== PGF2alpha ==

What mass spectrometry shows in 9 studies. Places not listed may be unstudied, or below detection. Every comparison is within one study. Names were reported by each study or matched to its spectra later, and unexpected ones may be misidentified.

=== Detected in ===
blood plasma (Homo sapiens) [2 studies]
head (Drosophila melanogaster) [1 study]
cerebrospinal fluid (Homo sapiens) [1 study]
liver (Macaca fascicularis) [1 study]
blood serum (Macaca fascicularis) [1 study]
hepatic portal vein serum (Macaca fascicularis) [1 study]
blood plasma (Mus musculus) [1 study]
spleen (Mus musculus) [1 study]
blood plasma (Rattus norvegicus) [1 study]

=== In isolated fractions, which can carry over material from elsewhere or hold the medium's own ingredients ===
bone marrow-derived macrophages, culture medium (Mus musculus) [1 study]

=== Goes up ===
SACM (1%, 3 h) vs untreated, wild type — supernatants of polarized bone marrow-derived macrophages from female mice (polarization phenotype not specified per column) — 5.7-fold (n=4)
SACM (1%, 3 h) vs untreated, wild type — supernatants of polarized bone marrow-derived macrophages from male mice (polarization phenotype not specified per column) — 3.8-fold (n=5)